## LYM1 (LysM domain-containing GPI-anchored protein 1), Arabidopsis thaliana

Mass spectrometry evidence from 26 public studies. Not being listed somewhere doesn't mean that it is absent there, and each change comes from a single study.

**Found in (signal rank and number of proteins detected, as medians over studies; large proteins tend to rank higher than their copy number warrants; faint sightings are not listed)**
  leaf epidermis — rank 1100 of 3700 (1 study)
  root — rank 1600 of 7100 (4 studies, 1100 to 2000)
  dry seed — rank 1000 of 2800 (1 study)
  seed — rank 1800 of 7800 (1 study)
  leaf epidermis (Arabidopsis thaliana with Fusarium graminearum) — rank 1300 of 3600 (1 study)
  rosette — rank 1600 of 4600 (2 studies)
  shoot — rank 1900 of 6000 (3 studies, 1000 to 1900)
  seedling — rank 1800 of 5400 (7 studies, 940 to 3200)
  leaf — rank 1800 of 3200 (5 studies, 1400 to 2200)
  whole plant — rank 3200 of 4900 (3 studies, 2400 to 4100)

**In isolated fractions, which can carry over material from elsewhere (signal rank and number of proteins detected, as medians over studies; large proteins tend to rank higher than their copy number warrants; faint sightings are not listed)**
  seed, polysomes — rank 520 of 5300 (1 study)
  leaf, apoplastic fluid — rank 370 of 1300 (1 study)
  cultured cells, clathrin-coated vesicles — rank 800 of 3400 (1 study)
  seed, monosomes — rank 1500 of 6300 (1 study)
  root, plasma membrane — rank 1400 of 4800 (1 study)

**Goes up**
  Cvi-0 vs Col-0, imbibed seeds, monosomal fraction [seeds of Arabidopsis thaliana accession Cvi-0 vs seeds of Arabidopsis thaliana accession Col-0]: 2.7x (n=3)
  Cvi-0 vs Col-0, imbibed seeds, polysomal fraction [seeds of Arabidopsis thaliana accession Cvi-0 vs seeds of Arabidopsis thaliana accession Col-0]: 2.2x (n=3)
  carbon starvation vs control with carbon [Arabidopsis thaliana Col-0 plants]: 1.6x (n=4)
  nitrogen starvation vs control with nitrogen [Arabidopsis thaliana Col-0 plants]: 1.7x (n=4)
  nitrogen starvation vs control with nitrogen, in atg8 nine-gene mutant [Arabidopsis thaliana plants]: 1.7x (n=4)